sucA (Oxoglutarate dehydrogenase (succinyl-transferring)), Pseudomonas aeruginosa

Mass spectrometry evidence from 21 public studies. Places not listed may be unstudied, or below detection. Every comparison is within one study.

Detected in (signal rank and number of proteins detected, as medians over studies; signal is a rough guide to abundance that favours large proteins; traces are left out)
cultured cells (Pseudomonas aeruginosa with Pseudomonas phage phiKZ): rank 87 of 3000 (2 studies, 74 to 100)
cultured cells (Pseudomonas aeruginosa with Pseudomonas phage WCHPA-P1): rank 99 of 3400 (1 study)
intracellular in epithelial cells (Pseudomonas aeruginosa with Homo sapiens): rank 120 of 4200 (1 study)
cultured cells: rank 95 of 2700 (15 studies, middle half 64 to 210)
pellicle biofilm: rank 540 of 1800 (1 study)

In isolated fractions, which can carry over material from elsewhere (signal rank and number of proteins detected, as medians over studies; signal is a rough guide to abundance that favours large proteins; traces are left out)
cultured cells, cell surface: rank 31 of 930 (1 study)
cultured cells, extracellular vesicles: rank 46 of 1500 (2 studies, 41 to 52)
cultured cells, polyphosphate granule-enriched pellet: rank 89 of 720 (1 study)
cultured cells, soluble fraction: rank 160 of 2200 (1 study)

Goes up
nutrient-replete growth vs 48 h nitrogen starvation, in Pseudomonas aeruginosa UCBPP-PA14 cells in MOPS minimal medium: 3.3x (n=4)